**Mus musculus Leucine-rich repeat and guanylate kinase domain-containing protein (Lrguk)**

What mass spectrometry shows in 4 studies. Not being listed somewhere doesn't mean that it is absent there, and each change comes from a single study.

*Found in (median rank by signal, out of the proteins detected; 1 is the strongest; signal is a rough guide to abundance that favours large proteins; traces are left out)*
sperm | rank 2200 of 4600 (2 studies)
forebrain | rank 4300 of 7600 (1 study)
striatum | rank 6100 of 8800 (1 study)